## Proteins in extracellular vesicles released by cultured rat cells expressing GFP (1 to 232 of 1394)

Extracellular vesicles were collected from cultured rat cells that expressed green fluorescent protein alone. These cells are the control for a comparison with cells expressing RTP801, also called REDD1 or DDIT4. RTP801 is a stress-induced protein that inhibits mTORC1 signalling and has been linked to neuronal damage in neurodegenerative disease.

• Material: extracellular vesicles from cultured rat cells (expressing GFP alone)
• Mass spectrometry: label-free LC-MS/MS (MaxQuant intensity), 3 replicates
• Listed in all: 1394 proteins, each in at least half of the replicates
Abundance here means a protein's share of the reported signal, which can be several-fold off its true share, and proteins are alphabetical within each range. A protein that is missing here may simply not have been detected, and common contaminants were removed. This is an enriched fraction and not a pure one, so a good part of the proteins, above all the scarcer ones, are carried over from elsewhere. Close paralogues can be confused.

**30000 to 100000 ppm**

| gene name | protein id | protein name | known location |
| --- | --- | --- | --- |
| Actb | P60711 | Actin, cytoplasmic 1 | cytoplasm and cytoskeleton |
| Hspa8 | P63018 | Heat shock cognate 71 kDa protein | cytoplasm and melanosome |
| Tuba1a/Tuba3a | P68370 | Tubulin alpha-1A chain | cytoplasm and cytoskeleton |
| Tubb2b | Q3KRE8 | Tubulin beta-2B chain | cytoplasm and cytoskeleton |

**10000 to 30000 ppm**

| gene name | protein id | name | known location |
| --- | --- | --- | --- |
| Apoe | P02650 | Apolipoprotein E | secreted and extracellular space |
| Crmp1 | Q62950 | Dihydropyrimidinase-related protein 1 | cytoplasm and cytoskeleton |
| Dpysl2 | P47942 | Dihydropyrimidinase-related protein 2 | cytoplasm and cytosol |
| Eef1a1 | P62630 | Elongation factor 1-alpha 1 | cytoplasm and nucleus |
| Fn1 | P04937 | Fibronectin | secreted and extracellular space |
| Gapdh | P04797 | Glyceraldehyde-3-phosphate dehydrogenase | cytoplasm and cytosol |
| Hsp90ab1 | P34058 | Heat shock protein HSP 90-beta | cytoplasm and melanosome |
| Mfge8 | P70490 | Lactadherin | membrane and secreted |
| Rpl18 | P12001 | Large ribosomal subunit protein eL18 | cytoplasm and cytosol |
| Sdcbp | Q9JI92 | Syntenin-1 | cell junction and focal adhesion |
| Ubb/Ubc/Uba52/… | P0CG51 | Polyubiquitin-B | cytoplasm and nucleus |
| Ywhae | P62260 | 14-3-3 protein epsilon | nucleus and cytoplasm |

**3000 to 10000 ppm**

| gene name | accession | protein | known location |
| --- | --- | --- | --- |
| Ahcy | P10760 | Adenosylhomocysteinase | cytoplasm and melanosome |
| Aldoa | P05065 | Fructose-bisphosphate aldolase A | cytoplasm and myofibril |
| Cct2 | Q5XIM9 | T-complex protein 1 subunit beta | cytoplasm |
| Cct4 | Q7TPB1 | T-complex protein 1 subunit delta | cytoplasm and melanosome |
| Cct5 | Q68FQ0 | T-complex protein 1 subunit epsilon | cytoplasm and cytoskeleton |
| Cfl1 | P45592 | Cofilin-1 | nucleus and cytoplasm |
| Ckb | P07335 | Creatine kinase B-type | cytoplasm and cytosol |
| Cltc | P11442 | Clathrin heavy chain 1 | cytoplasmic vesicle membrane and membrane |
| Dpysl3 | Q62952 | Dihydropyrimidinase-related protein 3 | cytoplasm and cell projection |
| Dpysl5 | Q9JHU0 | Dihydropyrimidinase-related protein 5 | cytoplasm |
| Dync1h1 | P38650 | Cytoplasmic dynein 1 heavy chain 1 | cytoplasm and cytoskeleton |
| Eef2 | P05197 | Elongation factor 2 | cytoplasm and nucleus |
| Eno1 | P04764 | Alpha-enolase | cytoplasm and cell membrane |
| Fabp5 | P55053 | Fatty acid-binding protein 5 | cytoplasm and nucleus |
| Fabp7 | P55051 | Fatty acid-binding protein, brain | cytoplasm |
| Fasn | P12785 | Fatty acid synthase | cytoplasm and melanosome |
| Fth1 | P19132 | Ferritin heavy chain | cytoplasm and lysosome |
| Ftl1/Ripor2 | P02793 | Ferritin light chain 1 | cytoplasmic vesicle and autophagosome |
| Gdi2 | P50399 | Rab GDP dissociation inhibitor beta | cytoplasm and membrane |
| Gja1 | P08050 | Gap junction alpha-1 protein | cell membrane and cell junction |
| Gnao1 | P59215 | Guanine nucleotide-binding protein G(o) subunit alpha | cell membrane and membrane |
| Gnb1 | P54311 | Guanine nucleotide-binding protein G(I)/G(S)/G(T) subunit beta-1 |  |
| Gpm6a | Q812E9 | Neuronal membrane glycoprotein M6-a | cell membrane and cell projection |
| H2aj/H2ac25 | A9UMV8 | Histone H2A.J | nucleus and chromosome |
| H2bc1 | Q00715 | Histone H2B type 1 | nucleus and chromosome |
| H3-3b | Q6LED0 | Histone H3.1 | nucleus and chromosome |
| H4c2 | P62804 | Histone H4 | nucleus and chromosome |
| Hsp90aa1 | P82995 | Heat shock protein HSP 90-alpha | nucleus and cytoplasm |
| Hspa1b/Hspa1a | P0DMW1 | Heat shock 70 kDa protein 1B | cytoplasm and cytoskeleton |
| Hspa5 | P06761 | Endoplasmic reticulum chaperone BiP | endoplasmic reticulum and melanosome |
| Lrp1 | G3V928 | Prolow-density lipoprotein receptor-related protein 1 | cell membrane and membrane |
| Marcks | P30009 | Myristoylated alanine-rich C-kinase substrate | cell membrane and cytoplasm |
| Pdcd6ip | Q9QZA2 | Programmed cell death 6-interacting protein | cytoplasm and cytosol |
| Pdia3 | P11598 | Protein disulfide-isomerase A3 | endoplasmic reticulum and melanosome |
| Pkm | P11980 | Pyruvate kinase PKM | cytoplasm and nucleus |
| Ppia | P10111 | Peptidyl-prolyl cis-trans isomerase A | cytoplasm and secreted |
| Prdx2 | P35704 | Peroxiredoxin-2 | cytoplasm |
| Rab6a | Q9WVB1 | Ras-related protein Rab-6A | Golgi and cytoplasmic vesicle |
| Rack1 | P63245 | Small ribosomal subunit protein RACK1 | cell membrane and cytoplasm |
| Ran/Rasl2-9 | P62828 | GTP-binding nuclear protein Ran | nucleus and cytoplasm |
| Rps3 | P62909 | Small ribosomal subunit protein uS3 | cytoplasm and nucleus |
| Rpsa | P38983 | Small ribosomal subunit protein uS2 | cell membrane and cytoplasm |
| Tcp1 | P28480 | T-complex protein 1 subunit alpha | cytoplasm and cytosol |
| Tpp2 | Q64560 | Tripeptidyl-peptidase 2 | cytoplasm and nucleus |
| Tubb3 | Q4QRB4 | Tubulin beta-3 chain | cytoplasm and cytoskeleton |
| Tubb5 | P69897 | Tubulin beta-5 chain | cytoplasm and cytoskeleton |
| Vcp | P46462 | Transitional endoplasmic reticulum ATPase | cytoplasm and cytosol |
| Ywhaz | P63102 | 14-3-3 protein zeta/delta | cytoplasm and melanosome |

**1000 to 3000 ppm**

| gene | accession | protein | known location |
| --- | --- | --- | --- |
| Acly | P16638 | ATP-citrate synthase | cytoplasm and cytosol |
| Acta1 | P68136 | Actin, alpha skeletal muscle | cytoplasm and cytoskeleton |
| Actr1a | P85515 | Alpha-centractin | cytoplasm and cytoskeleton |
| Aldh2 | P11884 | Aldehyde dehydrogenase, mitochondrial | mitochondrion |
| Aldoc | P09117 | Fructose-bisphosphate aldolase C |  |
| Ap2b1 | P62944 | AP-2 complex subunit beta | cell membrane and membrane |
| Arf5 | P84083 | ADP-ribosylation factor 5 | Golgi and cytoplasm |
| Atp1a3 | P06687 | Sodium/potassium-transporting ATPase subunit alpha-3 | cell membrane |
| Atp5f1a | P15999 | ATP synthase F(1) complex subunit alpha, mitochondrial | mitochondrion and cell membrane |
| Atp5f1b | P10719 | ATP synthase F(1) complex catalytic subunit beta, mitochondrial | mitochondrion |
| Basp1 | Q05175 | Brain acid soluble protein 1 | cell membrane and cell projection |
| Calm3/Calm2/Calm1 | P0DP31 | Calmodulin-3 | cytoplasm and cytoskeleton |
| Calr | P18418 | Calreticulin | endoplasmic reticulum and cytoplasm |
| Cap1 | Q08163 | Adenylyl cyclase-associated protein 1 | cell membrane |
| Cat | P04762 | Catalase | peroxisome |
| Cct3 | Q6P502 | T-complex protein 1 subunit gamma | cytoplasm |
| Cd81 | Q62745 | CD81 antigen | cell membrane and basolateral cell membrane |
| Clu | P05371 | Clusterin | secreted and nucleus |
| Dars1 | P15178 | Aspartate--tRNA ligase, cytoplasmic | cytoplasm |
| Eef1g | Q68FR6 | Elongation factor 1-gamma |  |
| Eif4a2 | Q5RKI1 | Eukaryotic initiation factor 4A-II |  |
| Eif4a3 | Q3B8Q2 | Eukaryotic initiation factor 4A-III | nucleus and cytoplasm |
| Ezr | P31977 | Ezrin | apical cell membrane and cell projection |
| Fscn1 | P85845 | Fascin | cytoplasm and cytosol |
| Gdi1 | P50398 | Rab GDP dissociation inhibitor alpha | cytoplasm and Golgi |
| Glul | P09606 | Glutamine synthetase | cytoplasm and cytosol |
| H1-4 | P15865 | Histone H1.4 | nucleus and chromosome |
| Hgs | Q9JJ50 | Hepatocyte growth factor-regulated tyrosine kinase substrate | cytoplasm and early endosome membrane |
| Hnrnpk | P61980 | Heterogeneous nuclear ribonucleoprotein K | cytoplasm and nucleus |
| Hsp90b1 | Q66HD0 | Endoplasmin | endoplasmic reticulum and sarcoplasmic reticulum lumen |
| Htra1 | Q9QZK5 | Serine protease HTRA1 | cell membrane and secreted |
| Idh1 | P41562 | Isocitrate dehydrogenase [NADP] cytoplasmic | cytoplasm and cytosol |
| Impdh2 | E9PU28 | Inosine-5'-monophosphate dehydrogenase 2 | cytoplasm and nucleus |
| Jup | Q6P0K8 | Junction plakoglobin | cell junction and adherens junction |
| Ldha | P04642 | L-lactate dehydrogenase A chain | cytoplasm |
| Ldhb | P42123 | L-lactate dehydrogenase B chain | cytoplasm and mitochondrion |
| Map1b | P15205 | Microtubule-associated protein 1B | cytoplasm and cytoskeleton |
| Marcksl1 | Q9EPH2 | MARCKS-related protein | cytoplasm and cytoskeleton |
| Mdh1 | O88989 | Malate dehydrogenase, cytoplasmic | cytoplasm and cytosol |
| Myh10 | Q9JLT0 | Myosin-10 | cell projection and lamellipodium |
| Myh9 | Q62812 | Myosin-9 | cytoplasm and cytoskeleton |
| Ncam1 | P13596 | Neural cell adhesion molecule 1 | cell membrane |
| Nid2 | B5DFC9 | Nidogen-2 | secreted and extracellular space |
| Nme1 | Q05982 | Nucleoside diphosphate kinase A | cytoplasm and nucleus |
| Nono | Q5FVM4 | Non-POU domain-containing octamer-binding protein | nucleus and nucleolus |
| P4hb | P04785 | Protein disulfide-isomerase | endoplasmic reticulum and melanosome |
| Pdia6 | Q63081 | Protein disulfide-isomerase A6 | endoplasmic reticulum and cell membrane |
| Pebp1 | P31044 | Phosphatidylethanolamine-binding protein 1 | cytoplasm and membrane |
| Pfn1 | P62963 | Profilin-1 | cytoplasm and cytoskeleton |
| Pgk1 | P16617 | Phosphoglycerate kinase 1 | cytoplasm and cytosol |
| Plaa | P54319 | Phospholipase A-2-activating protein | nucleus and cytoplasm |
| Prdx1 | Q63716 | Peroxiredoxin-1 | cytoplasm |
| Prmt1 | Q63009 | Protein arginine N-methyltransferase 1 | nucleus and nucleoplasm |
| Psma1 | P18420 | Proteasome subunit alpha type-1 | cytoplasm and nucleus |
| Psma2 | P17220 | Proteasome subunit alpha type-2 | cytoplasm and nucleus |
| Psma3 | P18422 | Proteasome subunit alpha type-3 | cytoplasm and nucleus |
| Psma5 | P34064 | Proteasome subunit alpha type-5 | cytoplasm and nucleus |
| Psma6 | P60901 | Proteasome subunit alpha type-6 | cytoplasm and nucleus |
| Psma7 | P48004 | Proteasome subunit alpha type-7 | cytoplasm and nucleus |
| Psmb1 | P18421 | Proteasome subunit beta type-1 | cytoplasm and nucleus |
| Psmb6 | P28073 | Proteasome subunit beta type-6 | cytoplasm and nucleus |
| Psmc4 | Q63570 | 26S proteasome regulatory subunit 6B | cytoplasm and nucleus |
| Ptgfrn | Q62786 | Prostaglandin F2 receptor negative regulator | endoplasmic reticulum and Golgi |
| Ptprs | Q64605 | Receptor-type tyrosine-protein phosphatase S | cell membrane and cell projection |
| Rab11b/Rab11a | O35509 | Ras-related protein Rab-11B | recycling endosome membrane and cytoplasmic vesicle |
| Rab1A | Q6NYB7 | Ras-related protein Rab-1A | Golgi and endoplasmic reticulum |
| Rab5a | M0RC99 | Ras-related protein Rab-5A | cell membrane and early endosome membrane |
| Rab7a | P09527 | Ras-related protein Rab-7a | cytoplasmic vesicle and phagosome membrane |
| Rac1 | Q6RUV5 | Ras-related C3 botulinum toxin substrate 1 | cell membrane and melanosome |
| Rap1b | Q62636 | Ras-related protein Rap-1b | cell membrane and cytoplasm |
| Rpl5 | P09895 | Large ribosomal subunit protein uL18 | cytoplasm and nucleus |
| Rplp0 | P19945 | Large ribosomal subunit protein uL10 | nucleus and cytoplasm |
| Rps11 | P62282 | Small ribosomal subunit protein uS17 | cytoplasm and nucleus |
| Rps16 | P62250 | Small ribosomal subunit protein uS9 | cytoplasm and nucleus |
| Rps18 | P62271 | Small ribosomal subunit protein uS13 | cytoplasm |
| Rps2 | P27952 | Small ribosomal subunit protein uS5 | cytoplasm and nucleus |
| Rps3a | P49242 | Small ribosomal subunit protein eS1 | cytoplasm and nucleus |
| Rps4x | P62703 | Small ribosomal subunit protein eS4 | cytoplasm and nucleus |
| Rps9 | P29314 | Small ribosomal subunit protein uS4 | cytoplasm and nucleus |
| Rtn1 | Q64548 | Reticulon-1 | endoplasmic reticulum and Golgi |
| Ruvbl1 | P60123 | RuvB-like 1 | nucleus and nucleoplasm |
| Sod1 | P07632 | Superoxide dismutase [Cu-Zn] | cytoplasm and nucleus |
| Stmn1 | P13668 | Stathmin | cytoplasm and cytoskeleton |
| Stxbp1 | P61765 | Syntaxin-binding protein 1 | cytoplasm and cytosol |
| Syt1 | P21707 | Synaptotagmin-1 | cytoplasmic vesicle and secretory vesicle membrane |
| Tkt | P50137 | Transketolase |  |
| Tpi1 | P48500 | Triosephosphate isomerase | cytoplasm |
| Tsg101 | Q6IRE4 | Tumor susceptibility gene 101 protein | cytoplasm and early endosome membrane |
| Tuba1b | Q6P9V9 | Tubulin alpha-1B chain | cytoplasm and cytoskeleton |
| Tubb4b | Q6P9T8 | Tubulin beta-4B chain | cytoplasm and cytoskeleton |
| Uba1 | Q5U300 | Ubiquitin-like modifier-activating enzyme 1 | cytoplasm and mitochondrion |
| Uchl1 | Q00981 | Ubiquitin carboxyl-terminal hydrolase isozyme L1 | cytoplasm and endoplasmic reticulum |
| Wdr1 | Q5RKI0 | WD repeat-containing protein 1 | cytoplasm and cytoskeleton |
| Ywhab | P35213 | 14-3-3 protein beta/alpha | cytoplasm and melanosome |
| Ywhag | P61983 | 14-3-3 protein gamma | cytoplasm and cytosol |
| Ywhah | P68511 | 14-3-3 protein eta | cytoplasm |
| Ywhaq | P68255 | 14-3-3 protein theta | cytoplasm |

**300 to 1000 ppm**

| symbol | protein id | name | known location |
| --- | --- | --- | --- |
| Acat2 | Q5XI22 | Acetyl-CoA acetyltransferase, cytosolic | cytoplasm and cytosol |
| Aco1 | Q63270 | Cytoplasmic aconitate hydratase | cytoplasm and cytosol |
| Acot7 | Q64559 | Cytosolic acyl coenzyme A thioester hydrolase | cytoplasm and cytosol |
| Actr3 | Q4V7C7 | Actin-related protein 3 | cytoplasm and cytoskeleton |
| Aldh1l1 | P28037 | Cytosolic 10-formyltetrahydrofolate dehydrogenase | cytoplasm and cytosol |
| Aldh9a1 | Q9JLJ3 | 4-trimethylaminobutyraldehyde dehydrogenase | cytoplasm and cytosol |
| Anxa2 | Q07936 | Annexin A2 | secreted and extracellular space |
| Anxa6 | P48037 | Annexin A6 | cytoplasm and melanosome |
| Ap2a2 | P18484 | AP-2 complex subunit alpha-2 | cell membrane and membrane |
| Arpc2 | P85970 | Actin-related protein 2/3 complex subunit 2 | cytoplasm and cytoskeleton |
| Atic | O35567 | Bifunctional purine biosynthesis protein ATIC | cytoplasm and cytosol |
| Atp1b1 | P07340 | Sodium/potassium-transporting ATPase subunit beta-1 | cell membrane and apical cell membrane |
| Atp6v1b2 | P62815 | V-type proton ATPase subunit B, brain isoform | apical cell membrane and melanosome |
| Cdc42 | Q8CFN2 | Cell division control protein 42 homolog | cell membrane and midbody |
| Cxadr | Q9R066 | Coxsackievirus and adenovirus receptor homolog | cell membrane and basolateral cell membrane |
| Dbi | P11030 | Acyl-CoA-binding protein | endoplasmic reticulum and Golgi |
| Dctn2 | Q6AYH5 | Dynactin subunit 2 | cytoplasm and cytoskeleton |
| Ddx39b | Q63413 | Spliceosome RNA helicase Ddx39b | nucleus and cytoplasm |
| Dnm2 | P39052 | Dynamin-2 | cytoplasm and cytoskeleton |
| Ehd1 | Q641Z6 | EH domain-containing protein 1 | recycling endosome membrane and early endosome membrane |
| Eif3a | Q1JU68 | Eukaryotic translation initiation factor 3 subunit A | cytoplasm |
| Farp1 | F1LYQ8 | FERM, ARHGEF and pleckstrin domain-containing protein 1 | cell membrane and synapse |
| Gap43 | P07936 | Neuromodulin | cell membrane and cell projection |
| Gars1 | Q5I0G4 | Glycine--tRNA ligase | cytoplasm and mitochondrion |
| Gnai2 | P04897 | Guanine nucleotide-binding protein G(i) subunit alpha-2 | cytoplasm and cell membrane |
| Gnb2 | P54313 | Guanine nucleotide-binding protein G(I)/G(S)/G(T) subunit beta-2 | cytoplasm and perinuclear region |
| Gpc2 | P51653 | Glypican-2 | cell membrane and secreted |
| Hmgcs1 | P17425 | Hydroxymethylglutaryl-CoA synthase, cytoplasmic | cytoplasm |
| Hnrnpm | Q62826 | Heterogeneous nuclear ribonucleoprotein M | nucleus |
| Hspa1l | P55063 | Heat shock 70 kDa protein 1-like |  |
| Hspa4 | O88600 | Heat shock 70 kDa protein 4 | cytoplasm |
| Hspd1 | P63039 | 60 kDa heat shock protein, mitochondrial | mitochondrion |
| Ide | P35559 | Insulin-degrading enzyme | cytoplasm and cytosol |
| Ist1 | Q568Z6 | IST1 homolog | cytoplasmic vesicle and cytoplasm |
| Kpnb1 | P52296 | Importin subunit beta-1 | cytoplasm and nucleus |
| Lmna | P48679 | Prelamin-A/C | nucleus and nucleoplasm |
| Mdh2 | P04636 | Malate dehydrogenase, mitochondrial | mitochondrion |
| Mthfd1 | P27653 | C-1-tetrahydrofolate synthase, cytoplasmic | cytoplasm |
| Pa2g4 | Q6AYD3 | Proliferation-associated protein 2G4 | cytoplasm and nucleus |
| Pafah1b1 | P63004 | Platelet-activating factor acetylhydrolase IB subunit alpha | cytoplasm and cytoskeleton |
| Phgdh | O08651 | D-3-phosphoglycerate dehydrogenase |  |
| Ppib | P24368 | Peptidyl-prolyl cis-trans isomerase B | endoplasmic reticulum and melanosome |
| Ppp1ca | P62138 | Serine/threonine-protein phosphatase PP1-alpha catalytic subunit | cytoplasm and nucleus |
| Ppp2ca | P63331 | Serine/threonine-protein phosphatase 2A catalytic subunit alpha isoform | cytoplasm and nucleus |
| Psma4 | P21670 | Proteasome subunit alpha type-4 | cytoplasm and nucleus |
| Psmb2 | P40307 | Proteasome subunit beta type-2 | cytoplasm and nucleus |
| Psmb3 | P40112 | Proteasome subunit beta type-3 | cytoplasm and nucleus |
| Psmb4 | P34067 | Proteasome subunit beta type-4 | cytoplasm and nucleus |
| Psmb5 | P28075 | Proteasome subunit beta type-5 | cytoplasm and nucleus |
| Psmc1 | P62193 | 26S proteasome regulatory subunit 4 | cytoplasm and nucleus |
| Psmc2 | Q63347 | 26S proteasome regulatory subunit 7 | cytoplasm |
| Psmc3 | Q63569 | 26S proteasome regulatory subunit 6A | cytoplasm and nucleus |
| Psmc5 | P62198 | 26S proteasome regulatory subunit 8 | cytoplasm and nucleus |
| Psmd11 | F1LMZ8 | 26S proteasome non-ATPase regulatory subunit 11 | nucleus and cytoplasm |
| Psmd13 | B0BN93 | 26S proteasome non-ATPase regulatory subunit 13 |  |
| Psmd2 | Q4FZT9 | 26S proteasome non-ATPase regulatory subunit 2 |  |
| Pygb | P53534 | Glycogen phosphorylase, brain form |  |
| Pygl | P09811 | Glycogen phosphorylase, liver form | cytoplasm and cytosol |
| Rab14 | P61107 | Ras-related protein Rab-14 | recycling endosome and early endosome membrane |
| Rap2b | P61227 | Ras-related protein Rap-2b | recycling endosome membrane |
| Rpl7a | P62425 | Large ribosomal subunit protein eL8 | cytoplasm |
| Rpl9 | P17077 | Large ribosomal subunit protein uL6 | cytoplasm |
| Rps15a | P62246 | Small ribosomal subunit protein uS8 | cytoplasm and nucleus |
| Rps8 | P62243 | Small ribosomal subunit protein eS8 | cytoplasm and membrane |
| Slc3a2 | Q794F9 | Amino acid transporter heavy chain SLC3A2 | apical cell membrane and cell membrane |
| Snrnp200 | F1LNJ2 | U5 small nuclear ribonucleoprotein 200 kDa helicase | nucleus |
| Sptan1 | P16086 | Spectrin alpha chain, non-erythrocytic 1 | cytoplasm and cytoskeleton |
| Stip1 | O35814 | Stress-induced-phosphoprotein 1 | cytoplasm and nucleus |
| Strap | Q5XIG8 | Serine-threonine kinase receptor-associated protein | cytoplasm and nucleus |
| Ube2n | Q9EQX9 | Ubiquitin-conjugating enzyme E2 N |  |
| Vdac1 | Q9Z2L0 | Non-selective voltage-gated ion channel VDAC1 | mitochondrion and cell membrane |

Classic vesicle cargo and biogenesis proteins rank high, including lactadherin (Mfge8), syntenin-1, ALIX (Pdcd6ip) and Hsc70, alongside cytoskeletal actin and tubulins. Several collapsin response mediator proteins (Dpysl2, Dpysl3, Crmp1, Dpysl5), brain fatty acid-binding protein and beta-III tubulin point to cells of neural origin. Histones and ribosomal proteins are also present, so the preparation likely carries some non-vesicular cellular material.